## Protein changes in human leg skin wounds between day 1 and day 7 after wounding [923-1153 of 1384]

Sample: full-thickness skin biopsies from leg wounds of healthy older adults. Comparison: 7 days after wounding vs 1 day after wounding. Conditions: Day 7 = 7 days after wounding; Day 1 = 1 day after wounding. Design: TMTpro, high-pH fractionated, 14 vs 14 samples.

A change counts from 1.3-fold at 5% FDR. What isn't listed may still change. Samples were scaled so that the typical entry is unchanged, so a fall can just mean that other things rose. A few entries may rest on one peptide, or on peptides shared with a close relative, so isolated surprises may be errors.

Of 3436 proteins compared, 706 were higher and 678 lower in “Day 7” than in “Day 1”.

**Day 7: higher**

| Gene | Protein | Fold | Same direction in |
| --- | --- | --- | --- |
| CANX | Calnexin | 1.4-fold | 14/14 |
| ALDH18A1 | Delta-1-pyrroline-5-carboxylate synthase | 1.4-fold | 14/14 |
| SEC24C | Protein transport protein Sec24C | 1.4-fold | 14/14 |
| WDR77 | Methylosome protein WDR77 | 1.4-fold | 14/14 |
| EIF3C | Eukaryotic translation initiation factor 3 subunit C | 1.4-fold | 14/14 |
| RPA3 | Replication protein A 14 kDa subunit | 1.4-fold | 10/10 |
| RABGAP1 | Rab GTPase-activating protein 1 | 1.4-fold | 10/10 |
| USP15 | Ubiquitin carboxyl-terminal hydrolase 15 | 1.4-fold | 14/14 |
| RAB22A | Ras-related protein Rab-22A | 1.4-fold | 9/9 |
| STK10 | Serine/threonine-protein kinase 10 | 1.4-fold | 14/14 |
| PLCB2 | 1-phosphatidylinositol 4,5-bisphosphate phosphodiesterase beta-2 | 1.4-fold | 8/9 |
| OGA | Protein O-GlcNAcase | 1.4-fold | 11/14 |
| QSOX2 | Sulfhydryl oxidase 2 | 1.4-fold | 10/10 |
| CCT5 | T-complex protein 1 subunit epsilon | 1.4-fold | 14/14 |
| TMED5 | Transmembrane emp24 domain-containing protein 5 | 1.4-fold | 9/9 |
| SKIC3 | Superkiller complex protein 3 | 1.4-fold | 7/10 |
| ACSL3 | Fatty acid CoA ligase Acsl3 | 1.4-fold | 14/14 |
| ETHE1 | Persulfide dioxygenase ETHE1, mitochondrial | 1.4-fold | 12/14 |
| ILVBL | 2-hydroxyacyl-CoA lyase 2 | 1.4-fold | 10/10 |
| FLII | Protein flightless-1 homolog | 1.4-fold | 14/14 |
| KARS1 | Lysine--tRNA ligase | 1.4-fold | 14/14 |
| A2ML1 | Alpha-2-macroglobulin-like protein 1 | 1.4-fold | 12/14 |
| CCT7 | T-complex protein 1 subunit eta | 1.4-fold | 14/14 |
| PADI2 | Protein-arginine deiminase type-2 | 1.4-fold | 12/14 |
| AHCY | Adenosylhomocysteinase | 1.4-fold | 13/14 |
| PRKDC | DNA-dependent protein kinase catalytic subunit | 1.4-fold | 14/14 |
| CD209 | CD209 antigen | 1.4-fold | 8/9 |
| ERLEC1 | Endoplasmic reticulum lectin 1 | 1.4-fold | 12/14 |
| RAB24 | Ras-related protein Rab-24 | 1.4-fold | 9/10 |
| EFTUD2 | 116 kDa U5 small nuclear ribonucleoprotein component | 1.4-fold | 14/14 |
| HSP90AA1 | Heat shock protein HSP 90-alpha | 1.4-fold | 14/14 |
| GSPT1 | Eukaryotic peptide chain release factor GTP-binding subunit ERF3A | 1.4-fold | 14/14 |
| PSMC5 | 26S proteasome regulatory subunit 8 | 1.4-fold | 14/14 |
| COMMD8 | COMM domain-containing protein 8 | 1.4-fold | 12/14 |
| ERAP1 | Endoplasmic reticulum aminopeptidase 1 | 1.4-fold | 12/14 |
| IGHV3-64D | Immunoglobulin heavy variable 3-64D | 1.4-fold | 11/14 |
| APMAP | Adipocyte plasma membrane-associated protein | 1.4-fold | 12/14 |
| COMMD5 | COMM domain-containing protein 5 | 1.4-fold | 12/14 |
| RRAGC | Ras-related GTP-binding protein C | 1.4-fold | 12/14 |
| PPP2CA | Serine/threonine-protein phosphatase 2A catalytic subunit alpha isoform | 1.4-fold | 14/14 |
| DDX39A | ATP-dependent RNA helicase DDX39A | 1.4-fold | 12/14 |
| COL15A1 | Collagen alpha-1(XV) chain | 1.4-fold | 14/14 |
| APOA2 | Apolipoprotein A-II | 1.4-fold | 12/14 |
| PLOD2 | Procollagen-lysine,2-oxoglutarate 5-dioxygenase 2 | 1.4-fold | 9/9 |
| RAB1B | Ras-related protein Rab-1B | 1.4-fold | 14/14 |
| NUP107 | Nuclear pore complex protein Nup107 | 1.4-fold | 13/14 |
| BIN2 | Bridging integrator 2 | 1.4-fold | 9/9 |
| CSNK2A1 | Casein kinase II subunit alpha | 1.4-fold | 9/9 |
| F11 | Coagulation factor XI | 1.4-fold | 8/9 |
| CAD | Multifunctional protein CAD | 1.4-fold | 14/14 |
| PLIN2 | Perilipin-2 | 1.4-fold | 13/14 |
| NOP2 | 28S rRNA (cytosine(4447)-C(5))-methyltransferase | 1.4-fold | 8/9 |
| SF3B4 | Splicing factor 3B subunit 4 | 1.4-fold | 13/14 |
| CCAR1 | Cell division cycle and apoptosis regulator protein 1 | 1.4-fold | 10/10 |
| EIF4A3 | Eukaryotic initiation factor 4A-III | 1.4-fold | 13/14 |
| NUP160 | Nuclear pore complex protein Nup160 | 1.4-fold | 14/14 |
| RAP2B | Ras-related protein Rap-2b | 1.4-fold | 14/14 |
| DARS1 | Aspartate--tRNA ligase, cytoplasmic | 1.4-fold | 14/14 |
| RANGAP1 | Ran GTPase-activating protein 1 | 1.4-fold | 9/9 |
| ANP32B | Acidic leucine-rich nuclear phosphoprotein 32 family member B | 1.4-fold | 14/14 |
| PSMD13 | 26S proteasome non-ATPase regulatory subunit 13 | 1.4-fold | 14/14 |
| MMP14 | Matrix metalloproteinase-14 | 1.4-fold | 14/14 |
| PSMD1 | 26S proteasome non-ATPase regulatory subunit 1 | 1.4-fold | 14/14 |
| KPNB1 | Importin subunit beta-1 | 1.4-fold | 14/14 |
| UROD | Uroporphyrinogen decarboxylase | 1.4-fold | 14/14 |
| VAMP7 | Vesicle-associated membrane protein 7 | 1.4-fold | 10/10 |
| RPL38 | Large ribosomal subunit protein eL38 | 1.4-fold | 11/14 |
| CSE1L | Exportin-2 | 1.4-fold | 14/14 |
| SNX8 | Sorting nexin-8 | 1.4-fold | 8/9 |
| ICAM3 | Intercellular adhesion molecule 3 | 1.4-fold | 13/14 |
| SETD3 | Actin-histidine N-methyltransferase | 1.4-fold | 13/14 |
| TMED10 | Transmembrane emp24 domain-containing protein 10 | 1.4-fold | 14/14 |
| TAOK1 | Serine/threonine-protein kinase TAO1 | 1.4-fold | 7/9 |
| C1QC | Complement C1q subcomponent subunit C | 1.4-fold | 12/14 |
| APOBR | Apolipoprotein B receptor | 1.4-fold | 14/14 |
| SHOC2 | Leucine-rich repeat protein SHOC-2 | 1.4-fold | 8/9 |
| GYS1 | Glycogen [starch] synthase, muscle | 1.4-fold | 14/14 |
| TCIRG1 | V-type proton ATPase 116 kDa subunit a 3 | 1.4-fold | 8/9 |
| RMDN1 | Regulator of microtubule dynamics protein 1 | 1.4-fold | 13/14 |
| ARF5 | ADP-ribosylation factor 5 | 1.4-fold | 13/14 |
| DDX6 | Probable ATP-dependent RNA helicase DDX6 | 1.4-fold | 12/14 |
| CTSC | Dipeptidyl peptidase 1 | 1.4-fold | 14/14 |
| DDX5 | Probable ATP-dependent RNA helicase DDX5 | 1.4-fold | 14/14 |
| RACK1 | Small ribosomal subunit protein RACK1 | 1.4-fold | 13/14 |
| PDE6D | Retinal rod rhodopsin-sensitive cGMP 3',5'-cyclic phosphodiesterase subunit delta | 1.4-fold | 10/10 |
| PRKCB | Protein kinase C beta type | 1.4-fold | 9/9 |
| RPL9 | Large ribosomal subunit protein uL6 | 1.4-fold | 13/14 |
| TANGO2 | Transport and Golgi organization protein 2 homolog | 1.4-fold | 14/14 |
| UBE2D3 | Ubiquitin-conjugating enzyme E2 D3 | 1.4-fold | 14/14 |
| KDELR2 | ER lumen protein-retaining receptor 2 | 1.4-fold | 8/9 |
| P3H1 | Prolyl 3-hydroxylase 1 | 1.4-fold | 12/14 |
| GID8 | Glucose-induced degradation protein 8 homolog | 1.4-fold | 9/9 |
| PPME1 | Protein phosphatase methylesterase 1 | 1.4-fold | 12/14 |
| EXOSC9 | Exosome complex component RRP45 | 1.4-fold | 9/9 |
| EFHD2 | EF-hand domain-containing protein D2 | 1.4-fold | 13/14 |
| CHI3L1 | Chitinase-3-like protein 1 | 1.4-fold | 8/10 |
| RPS11 | Small ribosomal subunit protein uS17 | 1.4-fold | 12/14 |
| IFI35 | Interferon-induced 35 kDa protein | 1.4-fold | 9/9 |
| CAP1 | Adenylyl cyclase-associated protein 1 | 1.4-fold | 14/14 |
| HPRT1 | Hypoxanthine-guanine phosphoribosyltransferase | 1.4-fold | 13/14 |
| ACTBL2 | Beta-actin-like protein 2 | 1.4-fold | 13/14 |
| NUP37 | Nucleoporin Nup37 | 1.4-fold | 10/14 |
| RPIA | Ribose-5-phosphate isomerase | 1.4-fold | 13/14 |
| PECAM1 | Platelet endothelial cell adhesion molecule | 1.4-fold | 14/14 |
| DDX46 | Probable ATP-dependent RNA helicase DDX46 | 1.4-fold | 14/14 |
| RRBP1 | Ribosome-binding protein 1 | 1.4-fold | 13/14 |
| COPS3 | COP9 signalosome complex subunit 3 | 1.4-fold | 14/14 |
| SEC24D | Protein transport protein Sec24D | 1.4-fold | 14/14 |
| GCLC | Glutamate--cysteine ligase catalytic subunit | 1.4-fold | 12/14 |
| DGKA | Diacylglycerol kinase alpha | 1.4-fold | 9/9 |
| TWF2 | Twinfilin-2 | 1.4-fold | 14/14 |
| THBS2 | Thrombospondin-2 | 1.4-fold | 12/14 |
| EIF4G1 | Eukaryotic translation initiation factor 4 gamma 1 | 1.4-fold | 14/14 |
| FTSJ3 | pre-rRNA 2'-O-ribose RNA methyltransferase FTSJ3 | 1.4-fold | 10/10 |
| FMNL1 | Formin-like protein 1 | 1.4-fold | 14/14 |

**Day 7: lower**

| Symbol | Protein name | Fold | Same direction in |
| --- | --- | --- | --- |
| ALDH3A1 | Aldehyde dehydrogenase, dimeric NADP-preferring | 1.5-fold | 14/14 |
| CD81 | CD81 antigen | 1.5-fold | 14/14 |
| TCOF1 | Treacle protein | 1.5-fold | 11/14 |
| MAP1S | Microtubule-associated protein 1S | 1.5-fold | 14/14 |
| HIBCH | 3-hydroxyisobutyryl-CoA hydrolase, mitochondrial | 1.5-fold | 14/14 |
| NDUFB10 | NADH dehydrogenase [ubiquinone] 1 beta subcomplex subunit 10 | 1.5-fold | 10/10 |
| TF | Serotransferrin | 1.5-fold | 13/14 |
| SUMO2 | Small ubiquitin-related modifier 2 | 1.5-fold | 13/14 |
| C11orf54 | Ester hydrolase C11orf54 | 1.5-fold | 9/10 |
| COL5A3 | Collagen alpha-3(V) chain | 1.5-fold | 10/14 |
| COL7A1 | Collagen alpha-1(VII) chain | 1.5-fold | 13/14 |
| HADH | Hydroxyacyl-coenzyme A dehydrogenase, mitochondrial | 1.5-fold | 14/14 |
| BAG3 | BAG family molecular chaperone regulator 3 | 1.5-fold | 14/14 |
| HEXB | Beta-hexosaminidase subunit beta | 1.5-fold | 14/14 |
| ISLR | Immunoglobulin superfamily containing leucine-rich repeat protein | 1.5-fold | 14/14 |
| DAP | Death-associated protein 1 | 1.5-fold | 10/14 |
| PRKCSH | Glucosidase 2 subunit beta | 1.5-fold | 14/14 |
| RDX | Radixin | 1.5-fold | 14/14 |
| SVIL | Supervillin | 1.5-fold | 13/14 |
| TIMM8A | Mitochondrial import inner membrane translocase subunit Tim8 A | 1.4-fold | 13/14 |
| ANK2 | Ankyrin-2 | 1.4-fold | 14/14 |
| CD44 | CD44 antigen | 1.4-fold | 12/14 |
| ANXA4 | Annexin A4 | 1.4-fold | 14/14 |
| FARP1 | FERM, ARHGEF and pleckstrin domain-containing protein 1 | 1.4-fold | 13/14 |
| AGRN | Agrin | 1.4-fold | 8/9 |
| RPS20 | Small ribosomal subunit protein uS10 | 1.4-fold | 12/14 |
| HSBP1 | Heat shock factor-binding protein 1 | 1.4-fold | 14/14 |
| ITM2B | Integral membrane protein 2B | 1.4-fold | 8/9 |
| TIMM10B | Mitochondrial import inner membrane translocase subunit Tim10 B | 1.4-fold | 8/9 |
| EIF4H | Eukaryotic translation initiation factor 4H | 1.4-fold | 14/14 |
| VAT1 | Synaptic vesicle membrane protein VAT-1 homolog | 1.4-fold | 14/14 |
| AKR1A1 | Aldo-keto reductase family 1 member A1 | 1.4-fold | 14/14 |
| HNRNPDL | Heterogeneous nuclear ribonucleoprotein D-like | 1.4-fold | 11/14 |
| IMPA2 | Inositol monophosphatase 2 | 1.4-fold | 9/9 |
| TSNAX | Translin-associated protein X | 1.4-fold | 14/14 |
| RNF114 | E3 ubiquitin-protein ligase RNF114 | 1.4-fold | 13/14 |
| GCHFR | GTP cyclohydrolase 1 feedback regulatory protein | 1.4-fold | 12/14 |
| ARHGEF7 | Rho guanine nucleotide exchange factor 7 | 1.4-fold | 14/14 |
| TNKS1BP1 | 182 kDa tankyrase-1-binding protein | 1.4-fold | 13/14 |
| HNMT | Histamine N-methyltransferase | 1.4-fold | 13/14 |
| CHL1 | Neural cell adhesion molecule L1-like protein | 1.4-fold | 12/14 |
| LIN7C | Protein lin-7 homolog C | 1.4-fold | 14/14 |
| DEK | Protein DEK | 1.4-fold | 10/14 |
| LMNB2 | Lamin-B2 | 1.4-fold | 14/14 |
| ARHGAP18 | Rho GTPase-activating protein 18 | 1.4-fold | 14/14 |
| CHCHD3 | MICOS complex subunit MIC19 | 1.4-fold | 13/14 |
| CUTC | Copper homeostasis protein cutC homolog | 1.4-fold | 8/9 |
| NIPBL | Nipped-B-like protein | 1.4-fold | 14/14 |
| CD2AP | CD2-associated protein | 1.4-fold | 14/14 |
| AK3 | GTP:AMP phosphotransferase AK3, mitochondrial | 1.4-fold | 14/14 |
| DENR | Density-regulated protein | 1.4-fold | 14/14 |
| CD248 | Endosialin | 1.4-fold | 14/14 |
| TXNDC11 | Thioredoxin domain-containing protein 11 | 1.4-fold | 8/9 |
| PARK7 | Parkinson disease protein 7 | 1.4-fold | 14/14 |
| IMPA1 | Inositol monophosphatase 1 | 1.4-fold | 14/14 |
| COG3 | Conserved oligomeric Golgi complex subunit 3 | 1.4-fold | 8/10 |
| EMD | Emerin | 1.4-fold | 13/14 |
| LZTFL1 | Leucine zipper transcription factor-like protein 1 | 1.4-fold | 9/9 |
| HINT2 | Adenosine 5'-monophosphoramidase HINT2 | 1.4-fold | 14/14 |
| TXN | Thioredoxin | 1.4-fold | 14/14 |
| SELENBP1 | Methanethiol oxidase | 1.4-fold | 14/14 |
| PAIP2 | Polyadenylate-binding protein-interacting protein 2 | 1.4-fold | 11/14 |
| NIPSNAP3A | Protein NipSnap homolog 3A | 1.4-fold | 14/14 |
| ITCH | E3 ubiquitin-protein ligase Itchy homolog | 1.4-fold | 13/14 |
| TUFT1 | Tuftelin | 1.4-fold | 10/10 |
| MYL6 | Myosin light polypeptide 6 | 1.4-fold | 13/14 |
| DLG1 | Disks large homolog 1 | 1.4-fold | 12/14 |
| BAG2 | BAG family molecular chaperone regulator 2 | 1.4-fold | 13/14 |
| CROCC | Rootletin | 1.4-fold | 9/9 |
| MIF | Macrophage migration inhibitory factor | 1.4-fold | 14/14 |
| ALDH1A1 | Aldehyde dehydrogenase 1A1 | 1.4-fold | 14/14 |
| RBBP9 | Serine hydrolase RBBP9 | 1.4-fold | 14/14 |
| CCDC93 | Coiled-coil domain-containing protein 93 | 1.4-fold | 13/14 |
| KIF13A | Kinesin-like protein KIF13A | 1.4-fold | 13/14 |
| EIF4B | Eukaryotic translation initiation factor 4B | 1.4-fold | 13/14 |
| CTSG | Cathepsin G | 1.4-fold | 11/14 |
| PYGB | Glycogen phosphorylase, brain form | 1.4-fold | 14/14 |
| HGH1 | Protein HGH1 homolog | 1.4-fold | 8/9 |
| SNX12 | Sorting nexin-12 | 1.4-fold | 14/14 |
| NDUFS6 | NADH dehydrogenase [ubiquinone] iron-sulfur protein 6, mitochondrial | 1.4-fold | 11/14 |
| CHMP4B | Charged multivesicular body protein 4b | 1.4-fold | 12/14 |
| ATP5ME | ATP synthase F(0) complex subunit e, mitochondrial | 1.4-fold | 12/14 |
| NUCB1 | Nucleobindin-1 | 1.4-fold | 13/14 |
| SRSF10 | Serine/arginine-rich splicing factor 10 | 1.4-fold | 13/14 |
| AIDA | Axin interactor, dorsalization-associated protein | 1.4-fold | 14/14 |
| COX5B | Cytochrome c oxidase subunit 5B, mitochondrial | 1.4-fold | 11/14 |
| DNAJC8 | DnaJ homolog subfamily C member 8 | 1.4-fold | 14/14 |
| RAD23B | UV excision repair protein RAD23 homolog B | 1.4-fold | 14/14 |
| PHLDB1 | Pleckstrin homology-like domain family B member 1 | 1.4-fold | 13/14 |
| TPP1 | Tripeptidyl-peptidase 1 | 1.4-fold | 14/14 |
| DNAJB6 | DnaJ homolog subfamily B member 6 | 1.4-fold | 11/14 |
| CD2BP2 | CD2 antigen cytoplasmic tail-binding protein 2 | 1.4-fold | 10/14 |
| SERPINA12 | Serpin A12 | 1.4-fold | 12/14 |
| UBXN1 | UBX domain-containing protein 1 | 1.4-fold | 14/14 |
| RO60 | RNA-binding protein RO60 | 1.4-fold | 14/14 |
| COL18A1 | Collagen alpha-1(XVIII) chain | 1.4-fold | 14/14 |
| ZNF207 | BUB3-interacting and GLEBS motif-containing protein ZNF207 | 1.4-fold | 14/14 |
| PDCD4 | Programmed cell death protein 4 | 1.4-fold | 14/14 |
| EZR | Ezrin | 1.4-fold | 14/14 |
| CALCOCO1 | Calcium-binding and coiled-coil domain-containing protein 1 | 1.4-fold | 10/10 |
| TJP1 | Tight junction protein 1 | 1.4-fold | 13/14 |
| H1-10 | Histone H1.10 | 1.4-fold | 13/14 |
| NIBAN1 | Protein Niban 1 | 1.4-fold | 14/14 |
| KLK7 | Kallikrein-7 | 1.4-fold | 14/14 |
| PDXK | Pyridoxal kinase | 1.4-fold | 14/14 |
| DUT | Deoxyuridine 5'-triphosphate nucleotidohydrolase, mitochondrial | 1.4-fold | 14/14 |
| MAPRE2 | Microtubule-associated protein RP/EB family member 2 | 1.4-fold | 12/14 |
| ILK | Scaffold protein ILK | 1.4-fold | 13/14 |
| TSC22D1 | TSC22 domain family protein 1 | 1.4-fold | 13/14 |
| SERPINF1 | Pigment epithelium-derived factor | 1.4-fold | 13/14 |
| AKR1C2 | Aldo-keto reductase family 1 member C2 | 1.4-fold | 14/14 |
| ARG1 | Arginase-1 | 1.4-fold | 13/14 |
| DCTN4 | Dynactin subunit 4 | 1.4-fold | 14/14 |
| CYGB | Cytoglobin | 1.4-fold | 9/9 |
| WFS1 | Wolframin | 1.4-fold | 13/14 |
| METAP1 | Methionine aminopeptidase 1 | 1.4-fold | 14/14 |